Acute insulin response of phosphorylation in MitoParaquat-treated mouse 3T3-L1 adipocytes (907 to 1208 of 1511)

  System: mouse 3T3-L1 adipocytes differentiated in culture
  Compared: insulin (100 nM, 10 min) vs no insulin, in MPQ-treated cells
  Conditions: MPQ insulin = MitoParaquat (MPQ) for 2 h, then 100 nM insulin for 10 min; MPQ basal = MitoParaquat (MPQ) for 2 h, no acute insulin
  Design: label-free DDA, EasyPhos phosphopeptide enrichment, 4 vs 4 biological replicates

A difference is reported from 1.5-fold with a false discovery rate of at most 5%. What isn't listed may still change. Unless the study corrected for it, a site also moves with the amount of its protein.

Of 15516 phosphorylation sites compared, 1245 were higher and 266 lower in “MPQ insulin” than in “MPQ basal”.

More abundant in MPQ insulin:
Ndrg1 S333 [Q62433]: 4.5×, 4/4 agree; Pi4k2a S51 [Q2TBE6]: 4.5×, 4/4 agree; Ptpn4 S403 [Q9WU22]: 4.5×, 4/4 agree; Asxl2 S150 [Q8BZ32]: 4.5×, 4/4 agree; Leng1 S59 [Q9DB98]: 4.5×, 4/4 agree; Znrf2 S18 [Q71FD5]: 4.5×, 4/4 agree; Dync1i2 S81 [O88487]: 4.5×, 4/4 agree; Tnk2 T618 [O54967]: 4.5×, 4/4 agree; Gab1 S266 [Q9QYY0]: 4.4×, 4/4 agree; Ndrg1 T335 [Q62433]: 4.4×, 4/4 agree; Sh3bp4 S270 [Q921I6]: 4.4×, 4/4 agree; Rreb1 S42 [Q3UH06]: 4.4×, 4/4 agree.
Sowahc S391 [Q8C0J6]: 4.4×, 4/4 agree; Ahdc1 S1498 and/or T1502 [Q6PAL7]: 4.4×, 4/4 agree; Tnk2 S622 [O54967]: 4.4×, 4/4 agree; Lpin1 S923 [Q91ZP3]: 4.4×, 4/4 agree; Ikzf5 T311 [Q8BU00]: 4.4×, 4/4 agree; Dync1li1 T512 [Q8R1Q8]: 4.4×, 4/4 agree; Fam120c S436 [Q8C3F2]: 4.4×, 4/4 agree; Trip10 S351 [Q8CJ53]: 4.4×, 4/4 agree; Pdcd11 S1468 [Q6NS46]: 4.4×, 4/4 agree; Ahnak S178 [E9Q616]: 4.4×, 4/4 agree; Larp1 S743 [Q6ZQ58]: 4.3×, 4/4 agree; Pik3c2a S261 [Q61194]: 4.3×, 4/4 agree.
Ankrd12 S1351 [G5E893]: 4.3×, 2/2 agree; Plekhg3 S1291 [Q4VAC9]: 4.3×, 4/4 agree; Ttyh2 Y509 [Q3TH73]: 4.3×, 4/4 agree; Slc46a1 S458 [Q6PEM8]: 4.3×, 4/4 agree; Tent4b S44 [Q68ED3]: 4.3×, 3/3 agree; Reps1 S708 [O54916]: 4.3×, 4/4 agree; Tns1 Y1058 [E9Q0S6]: 4.3×, 4/4 agree; Lmna S424 [P48678]: 4.3×, 3/3 agree; Pwwp2b S210 [E9Q9M8]: 4.3×, 4/4 agree; Wdr33 S1273 [Q8K4P0]: 4.2×, 4/4 agree; Mplkip S132 [Q9D011]: 4.2×, 4/4 agree; Fbf1 S216 [A2A870]: 4.2×, 4/4 agree.
Ubxn1 S200 [Q922Y1]: 4.2×, 4/4 agree; Cav1 Y14 [P49817]: 4.2×, 4/4 agree; Dlc1 S406 [Q9R0Z9]: 4.2×, 4/4 agree; Wdr59 S603 [Q8C0M0]: 4.2×, 3/3 agree; Rps6ka4 S771 [Q9Z2B9]: 4.2×, 4/4 agree; Kdm5c S317 [P41230]: 4.2×, 4/4 agree; Tra2a S237 [Q6PFR5]: 4.2×, 4/4 agree; Hdac6 S21 [Q9Z2V5]: 4.2×, 4/4 agree; Agap3 T477 [Q8VHH5]: 4.2×, 4/4 agree; Cep170b S1166 [Q80U49]: 4.2×, 4/4 agree; Lrrfip1 S302 [Q3UZ39]: 4.2×, 4/4 agree; Gatad2b S339 [Q8VHR5]: 4.1×, 4/4 agree.
Nelfe S51 [P19426]: 4.1×, 4/4 agree; Tmf1 S112 [B9EKI3]: 4.1×, 4/4 agree; Mid1ip1 S71 [Q9CQ20]: 4.1×, 4/4 agree; Dync1li1 S516 [Q8R1Q8]: 4.1×, 4/4 agree; Cbx5 S93 [Q61686]: 4.1×, 4/4 agree; Krcc1 S180 [Q99JT5]: 4.1×, 4/4 agree; Atg2b S1741 [Q80XK6]: 4.1×, 4/4 agree; Camsap2 S836 [Q8C1B1]: 4×, 4/4 agree; Myh10 S1938 [Q61879]: 4×, 2/2 agree; Palld T1397 [Q9ET54]: 4×, 4/4 agree; Eml3 S199 [Q8VC03]: 4×, 4/4 agree; Nop56 S554 [Q9D6Z1]: 4×, 4/4 agree.
Ero1a S142 and/or S144 [Q8R180]: 4×, 2/2 agree; Ehd2 S484 [Q8BH64]: 4×, 4/4 agree; Zbtb21 S439 [E9Q444]: 4×, 4/4 agree; Rreb1 S175 [Q3UH06]: 4×, 4/4 agree; Pum2 S82 [Q80U58]: 4×, 4/4 agree; Mideas S456 [E9Q2I4]: 3.9×, 4/4 agree; Sh3pxd2a S546 [O89032]: 3.9×, 4/4 agree; C2cd5 T285 [Q7TPS5]: 3.9×, 4/4 agree; Nudc T99 [O35685]: 3.9×, 4/4 agree; Pbrm1 S39 [Q8BSQ9]: 3.9×, 4/4 agree; Slc12a7 T40 [Q9WVL3]: 3.9×, 2/2 agree; Rtkn S520 [Q8C6B2]: 3.9×, 4/4 agree.
Tns1 T1420 [E9Q0S6]: 3.9×, 4/4 agree; Atl2 S24 [Q6PA06]: 3.8×, 4/4 agree; Prrc2b S415 [Q7TPM1]: 3.8×, 4/4 agree; Dync1i2 S83 [O88487]: 3.8×, 3/3 agree; Irs1 S265 [P35569]: 3.8×, 4/4 agree; Eif4ebp1 T81 [Q60876]: 3.8×, 4/4 agree; Snx5 S30 [Q9D8U8]: 3.8×, 3/3 agree; Senp7 S12 [Q8BUH8]: 3.8×, 4/4 agree; Vps26b T325 [Q8C0E2]: 3.8×, 4/4 agree; Pxn S83 [Q8VI36]: 3.8×, 4/4 agree; Ppp6r2 S669 [Q8R3Q2]: 3.8×, 3/3 agree; Ncor1 S2348 [Q60974]: 3.8×, 4/4 agree.
Matr3 S195 [Q8K310]: 3.8×, 4/4 agree; Crtc2 S622 [Q3U182]: 3.8×, 2/2 agree; Irs1 S526 [P35569]: 3.8×, 4/4 agree; Cic S2311 [Q924A2]: 3.8×, 4/4 agree; Mknk2 S220 [Q8CDB0]: 3.7×, 4/4 agree; Rps6ka1 S352 [P18653]: 3.7×, 4/4 agree; Mical3 S685 [Q8CJ19]: 3.7×, 4/4 agree; Hmgxb4 S490 [Q80Y32]: 3.7×, 4/4 agree; Eif4ebp1 S2 [Q60876]: 3.7×, 4/4 agree; Adnp S408 [Q9Z103]: 3.7×, 4/4 agree; Trip11 S1961 [E9Q512]: 3.7×, 4/4 agree; Myo9a S2296 [Q8C170]: 3.7×, 2/2 agree.
Dab2ip S992 [Q3UHC7]: 3.7×, 4/4 agree; Pdap1 S176 [Q3UHX2]: 3.7×, 4/4 agree; Tns2 S1003 [Q8CGB6]: 3.7×, 4/4 agree; Trip10 S350 [Q8CJ53]: 3.7×, 4/4 agree; Cic S1511 [Q924A2]: 3.7×, 4/4 agree; Cast T224 [P51125]: 3.7×, 4/4 agree; Irs1 S522 [P35569]: 3.7×, 4/4 agree; Atp7a S357 [Q64430]: 3.6×, 4/4 agree; Add1 S12 [Q9QYC0]: 3.6×, 4/4 agree; Ahnak S5378 [E9Q616]: 3.6×, 4/4 agree; Stat3 S727 [P42227]: 3.6×, 4/4 agree; Ano8 S637 [Q6PB70]: 3.6×, 4/4 agree.
Tcf20 S31 [Q9EPQ8]: 3.6×, 4/4 agree; Wdr91 S257 [Q7TMQ7]: 3.6×, 4/4 agree; Irf3 S171 [P70671]: 3.6×, 4/4 agree; Irs1 S1096 [P35569]: 3.6×, 4/4 agree; Zfp619 S313 [G3X9T2]: 3.6×, 4/4 agree; Nfatc3 T343 [P97305]: 3.6×, 4/4 agree; Fryl T2624 [F8VQ05]: 3.6×, 2/2 agree; Pxn Y88 [Q8VI36]: 3.6×, 3/3 agree; Rangap1 S413 [P46061]: 3.6×, 4/4 agree; Sorbs1 S254 [Q62417]: 3.6×, 4/4 agree; Jmjd1c S520 [Q69ZK6]: 3.6×, 4/4 agree; Taf6 S532 [Q62311]: 3.6×, 4/4 agree.
Znf318 S557 [Q99PP2]: 3.6×, 4/4 agree; Mief1 T58 [Q8BGV8]: 3.6×, 2/2 agree; Lpl T180 [P11152]: 3.5×, 4/4 agree; Nopchap1 S66 [Q9CX66]: 3.5×, 4/4 agree; Adat1 S191 [Q9JHI2]: 3.5×, 4/4 agree; Use1 S167 [Q9CQ56]: 3.5×, 2/2 agree; Zc3hav1 S350 [Q3UPF5]: 3.5×, 3/3 agree; Ube2o S893 [Q6ZPJ3]: 3.5×, 4/4 agree; Ppp4r2 S226 [Q0VGB7]: 3.5×, 4/4 agree; Map1a S2212 [Q9QYR6]: 3.5×, 4/4 agree; Tank T293 [P70347]: 3.5×, 4/4 agree; Cic S225 [Q924A2]: 3.5×, 4/4 agree.
Zc3h14 S390 [Q8BJ05]: 3.5×, 4/4 agree; Fam53a S186 [E9PV82]: 3.5×, 4/4 agree; Trak1 T778 [Q6PD31]: 3.5×, 4/4 agree; Syde2 S1203 [E9PUP1]: 3.5×, 4/4 agree; Kat7 S102 [Q5SVQ0]: 3.5×, 4/4 agree; Tent4b S50 [Q68ED3]: 3.5×, 3/3 agree; Tcf12 S583 [Q61286]: 3.5×, 4/4 agree; Zfp36l2 S147 [P23949]: 3.4×, 4/4 agree; Map1a S499 [Q9QYR6]: 3.4×, 2/2 agree; Ccdc88a S1417 [Q5SNZ0]: 3.4×, 4/4 agree; Rbm33 S1032 [Q9CXK9]: 3.4×, 4/4 agree; Cobll1 S521 [Q3UMF0]: 3.4×, 4/4 agree.
Cabin1 S2126 [G3X8Q1]: 3.4×, 4/4 agree; Champ1 S532 [Q8K327]: 3.4×, 4/4 agree; Traf3ip1 S316 [Q149C2]: 3.4×, 4/4 agree; Hivep2 S620 [Q3UHF7]: 3.4×, 4/4 agree; Pde4d S113 [Q01063]: 3.4×, 3/3 agree; Erbin S1171 [Q80TH2]: 3.4×, 4/4 agree; Slx9 S38 [P58468]: 3.4×, 4/4 agree; Raph1 T1168 [F2Z3U3]: 3.4×, 3/3 agree; Eps15 T779 [P42567]: 3.4×, 4/4 agree; Ccne1 T393 [Q61457]: 3.3×, 4/4 agree; Sh3bp5l S30 [Q99LH9]: 3.3×, 4/4 agree; Dab2 S401 [P98078]: 3.3×, 4/4 agree.
Proser2 S220 [Q8C5R2]: 3.3×, 4/4 agree; Tp53bp1 S368 [P70399]: 3.3×, 4/4 agree; Tnrc6b S1194 [Q8BKI2]: 3.3×, 3/3 agree; Wiz S1370 [O88286]: 3.3×, 4/4 agree; Ncbp1 T21 [Q3UYV9]: 3.3×, 4/4 agree; Nrip1 S808 [Q8CBD1]: 3.3×, 4/4 agree; Mocs2 S23 [Q9Z223]: 3.3×, 4/4 agree; Trim28 S473 [Q62318]: 3.3×, 4/4 agree; Glyr1 S130 [Q922P9]: 3.2×, 4/4 agree; Spice1 S769 [Q8C804]: 3.2×, 3/3 agree; Sorbs1 S67 [Q62417]: 3.2×, 2/2 agree; Ahnak T4342 [E9Q616]: 3.2×, 4/4 agree.
Pdap1 S178 [Q3UHX2]: 3.2×, 4/4 agree; Tom1 S160 and/or T164 [O88746]: 3.2×, 4/4 agree; Map1a S2209 [Q9QYR6]: 3.2×, 4/4 agree; Msl3 T409 [Q9WVG9]: 3.2×, 4/4 agree; Kif5b S945 [Q61768]: 3.2×, 4/4 agree; Mtmr6 S585 [Q8VE11]: 3.2×, 4/4 agree; Sh3pxd2a S721 [O89032]: 3.2×, 4/4 agree; Pdzd8 S973 [B9EJ80]: 3.2×, 4/4 agree; Fam83h S1128 [Q148V8]: 3.2×, 4/4 agree; Zc3hav1 S273 [Q3UPF5]: 3.2×, 4/4 agree; Scrib T951 [Q80U72]: 3.2×, 4/4 agree; Fam117a S354 [Q7TNF9]: 3.2×, 4/4 agree.
Tfeb S331 [Q9R210]: 3.1×, 4/4 agree; Bcl9 S104 [Q9D219]: 3.1×, 4/4 agree; C2cd5 S284 [Q7TPS5]: 3.1×, 4/4 agree; Rps6 S247 [P62754]: 3.1×, 4/4 agree; Zfp36l2 S280 and/or S286 [P23949]: 3.1×, 4/4 agree; Tp53bp1 S433 [P70399]: 3.1×, 4/4 agree; Bcl9l S1475 [Q67FY2]: 3.1×, 3/3 agree; Fchsd2 Y667 [Q3USJ8]: 3.1×, 4/4 agree; Zfyve16 S884 [Q80U44]: 3.1×, 4/4 agree; Tns1 S1118 [E9Q0S6]: 3.1×, 4/4 agree; Dock5 S1832 [B2RY04]: 3.1×, 4/4 agree; Brd8 T264 and/or S268 [Q8R3B7]: 3.1×, 4/4 agree.
Reps1 S536 [O54916]: 3.1×, 4/4 agree; Prr12 Y386 [E9PYL2]: 3.1×, 4/4 agree; Mitf S414 [Q08874]: 3.1×, 4/4 agree; Pikfyve S20 [Q9Z1T6]: 3.1×, 4/4 agree; Sphk2 S379 [Q9JIA7]: 3×, 4/4 agree; Eif4ebp1 T69 [Q60876]: 3×, 4/4 agree; Epb41l1 S540 [Q9Z2H5]: 3×, 4/4 agree; Dcaf6 S336 [Q9DC22]: 3×, 4/4 agree; Ythdf2 S39 [Q91YT7]: 3×, 4/4 agree; Map1a S1159 [Q9QYR6]: 3×, 4/4 agree; Golga4 S41 [Q91VW5]: 3×, 4/4 agree; Rbpms T118 [Q9WVB0]: 3×, 4/4 agree.
Uvrag Y522 [Q8K245]: 3×, 4/4 agree; Mtor S2481 [Q9JLN9]: 3×, 4/4 agree; Mtor S2478 [Q9JLN9]: 3×, 4/4 agree; Zbed3 S201 [Q9D0L1]: 3×, 4/4 agree; Mff S131 [Q6PCP5]: 3×, 4/4 agree; Asap1 S854 [Q9QWY8]: 3×, 4/4 agree; Nolc1 T600 [E9Q5C9]: 3×, 4/4 agree; Carhsp1 S53 [Q9CR86]: 3×, 4/4 agree; Nbea S2405 [Q9EPN1]: 3×, 4/4 agree; Frs2 S155 [Q8C180]: 2.9×, 4/4 agree; Arhgap5 S968 [P97393]: 2.9×, 4/4 agree; Egfr T695 [Q01279]: 2.9×, 4/4 agree.
Sorbs1 S1201 [Q62417]: 2.9×, 4/4 agree; Pds5a S1300 [Q6A026]: 2.9×, 4/4 agree; Eif4ebp2 S65 [P70445]: 2.9×, 4/4 agree; Thrap3 S238 [Q569Z6]: 2.9×, 4/4 agree; Cactin S142 [Q9CS00]: 2.9×, 4/4 agree; Cobll1 S384 [Q3UMF0]: 2.9×, 4/4 agree; Epb41l2 Y606 [O70318]: 2.9×, 4/4 agree; Itsn1 S315 [Q9Z0R4]: 2.9×, 4/4 agree; Mprip S617 [P97434]: 2.9×, 4/4 agree; Ccdc88a S1719 [Q5SNZ0]: 2.9×, 4/4 agree; Tjp1 Y389 [P39447]: 2.9×, 3/3 agree; Map1a T1162 [Q9QYR6]: 2.9×, 4/4 agree.
Abraxas2 S280 [Q3TCJ1]: 2.9×, 4/4 agree; Pdzd8 S968 [B9EJ80]: 2.9×, 4/4 agree; Stmn1 S38 [P54227]: 2.9×, 4/4 agree; Supt6h S91 [Q62383]: 2.9×, 4/4 agree; Ahnak S5244 [E9Q616]: 2.9×, 4/4 agree; Nup214 S1365 [Q80U93]: 2.8×, 4/4 agree; Acbd5 S233 [Q5XG73]: 2.8×, 4/4 agree; Asap1 S858 [Q9QWY8]: 2.8×, 4/4 agree; Cmtm4 T192 [Q8CJ61]: 2.8×, 2/2 agree; Sgta S303 [Q8BJU0]: 2.8×, 4/4 agree; Ahnak2 S346 [Q3URZ6]: 2.8×, 4/4 agree; Usp24 S2558 [B1AY13]: 2.8×, 4/4 agree.
Psma1 S247 [Q9R1P4]: 2.8×, 4/4 agree; Samd4b S271 [Q80XS6]: 2.8×, 4/4 agree; Dock7 S1382 [Q8R1A4]: 2.8×, 4/4 agree; Irs1 T448 [P35569]: 2.8×, 4/4 agree; Cast S219 [P51125]: 2.8×, 4/4 agree; Rnf34 S258 [Q99KR6]: 2.8×, 3/3 agree; Larp1 T765 [Q6ZQ58]: 2.8×, 4/4 agree; Ark2n S69 [Q8BH50]: 2.8×, 4/4 agree; Bcl9l S121 [Q67FY2]: 2.8×, 4/4 agree; Mpp1 S57 [P70290]: 2.8×, 4/4 agree; Ndrg2 T348 [Q9QYG0]: 2.8×, 4/4 agree; Psmc3 S12 [O88685]: 2.8×, 4/4 agree.
Nifk S270 [Q91VE6]: 2.8×, 4/4 agree; Nup98 T670 [Q6PFD9]: 2.7×, 4/4 agree; Rbbp6 S1625 [P97868]: 2.7×, 4/4 agree; Arhgef12 S1176 [Q8R4H2]: 2.7×, 4/4 agree; Ppp2r5a S38 [Q6PD03]: 2.7×, 4/4 agree; Bbx S242 [Q8VBW5]: 2.7×, 4/4 agree; Tjp2 S147 [Q9Z0U1]: 2.7×, 4/4 agree; Ppp1r35 S46 [Q9D8C8]: 2.7×, 4/4 agree; Acin1 S710 [Q9JIX8]: 2.7×, 4/4 agree; Ints12 S354 [Q9D168]: 2.7×, 4/4 agree; Lrrc47 S430 [Q505F5]: 2.7×, 4/4 agree; Dmtn S87 [Q9WV69]: 2.7×, 4/4 agree.
Lmna S429 [P48678]: 2.7×, 4/4 agree; Phf3 S660 [B2RQG2]: 2.7×, 4/4 agree; Tbc1d4 S673 [Q8BYJ6]: 2.7×, 4/4 agree; Hspa4 T540 [Q61316]: 2.7×, 4/4 agree; Fchsd2 Y659 [Q3USJ8]: 2.7×, 4/4 agree; Ube4b T30 [Q9ES00]: 2.7×, 4/4 agree; Hexim1 S52 [Q8R409]: 2.7×, 4/4 agree; Nhsl2 S499 [B1AXH1]: 2.7×, 3/3 agree; Dmtn S156 [Q9WV69]: 2.7×, 3/3 agree; Mknk2 S446 [Q8CDB0]: 2.6×, 4/4 agree; Sorbs1 Y1193 [Q62417]: 2.6×, 4/4 agree; Nelfe S115 [P19426]: 2.6×, 4/4 agree.
Dnajc2 S49 [P54103]: 2.6×, 4/4 agree; Cd2ap S404 [Q9JLQ0]: 2.6×, 4/4 agree; Tsc22d4 Y262 [Q9EQN3]: 2.6×, 2/2 agree; Dab2ip S702 [Q3UHC7]: 2.6×, 4/4 agree; Hirip3 S80 [Q8BLH7]: 2.6×, 4/4 agree; Kmt2d T2197 [Q6PDK2]: 2.6×, 4/4 agree; Rps6kb1 S447 [Q8BSK8]: 2.6×, 4/4 agree; Kmt2d S2231 [Q6PDK2]: 2.6×, 4/4 agree; Rb1cc1 S652 [Q9ESK9]: 2.6×, 4/4 agree; Parp4 S1683 [E9PYK3]: 2.6×, 4/4 agree; Ccdc88a S1588 [Q5SNZ0]: 2.6×, 4/4 agree; Slc12a6 S32 [Q924N4]: 2.6×, 2/2 agree.
Spice1 S766 [Q8C804]: 2.6×, 2/2 agree; Larp4b T577 [Q6A0A2]: 2.6×, 4/4 agree; Crtc2 T619 [Q3U182]: 2.6×, 4/4 agree; Mbd3 S85 [Q9Z2D8]: 2.6×, 4/4 agree; Kat7 S101 [Q5SVQ0]: 2.6×, 4/4 agree; Atg2b S1571 [Q80XK6]: 2.6×, 4/4 agree; Tom1l2 S394 [Q5SRX1]: 2.6×, 4/4 agree; Irf2bp2 S438 [E9Q1P8]: 2.6×, 4/4 agree; Eps15l1 S695 [Q60902]: 2.6×, 4/4 agree; Irs2 S604 [P81122]: 2.6×, 4/4 agree; Glcci1 Y393 [Q8K3I9]: 2.5×, 4/4 agree; Jpt1 S131 [P97825]: 2.5×, 4/4 agree.
Crk S125 [Q64010]: 2.5×, 4/4 agree; Eif4g1 S1196 [Q6NZJ6]: 2.5×, 4/4 agree.